**CRE-UNC-96 protein (unc-96), Caenorhabditis elegans**

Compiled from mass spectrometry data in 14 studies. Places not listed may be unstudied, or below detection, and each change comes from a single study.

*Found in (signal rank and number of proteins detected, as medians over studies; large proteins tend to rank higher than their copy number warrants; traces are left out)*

- whole organism	#2200 of 4500 (5 studies, 550 to 3200)
- young adult	#2600 of 5200 (2 studies, 2000 to 3300)
- whole body	#2700 of 5100 (3 studies, 2500 to 3300)
- whole animal	#3400 of 5200 (2 studies, 2800 to 4000)

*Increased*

- UV-B (60 mJ/cm2, 6 h) vs mock treatment — whole L1 larvae of Caenorhabditis elegans (wild type N2) — 1.7x (n=5)
- daf-2(e1370) vs wild type, both at day 15 of adulthood — whole adult C. elegans worms — 2.5x (n=4)
- 200 µg/mL silica nanoparticles vs water mock control — whole 4-day-old adult Caenorhabditis elegans EG1285 unc-47p::GFP GABAergic reporter worms — 1.6x (n=6)

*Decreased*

- day 6 vs day 0, wild type — insoluble protein aggregates from Caenorhabditis elegans — quantified only in wt D0 (n=3)